Xenopus laevis Elongation factor 1-gamma-B (eef1g-b)

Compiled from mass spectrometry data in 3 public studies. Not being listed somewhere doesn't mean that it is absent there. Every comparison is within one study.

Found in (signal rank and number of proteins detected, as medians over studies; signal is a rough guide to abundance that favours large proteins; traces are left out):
* oocytes — no. 170 of 5100 (1 study)
* animal cap blastomeres — no. 240 of 740 (1 study)

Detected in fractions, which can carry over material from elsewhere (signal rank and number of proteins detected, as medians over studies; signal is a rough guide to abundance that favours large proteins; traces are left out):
* egg extract, sucrose gradient fraction — no. 29 of 2000 (1 study)